== Gasterosteus aculeatus G3NHJ8, Adenosylhomocysteinase ==

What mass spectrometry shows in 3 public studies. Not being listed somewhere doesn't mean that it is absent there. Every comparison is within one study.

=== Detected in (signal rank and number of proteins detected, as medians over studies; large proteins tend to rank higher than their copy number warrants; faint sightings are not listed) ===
- liver | rank 36 of 710 (1 study)
- body cavity fluid | rank 46 of 150 (1 study)
- gill | rank 160 of 1200 (1 study)
- body cavity fluid (Gasterosteus aculeatus with Schistocephalus solidus) | rank 130 of 180 (1 study)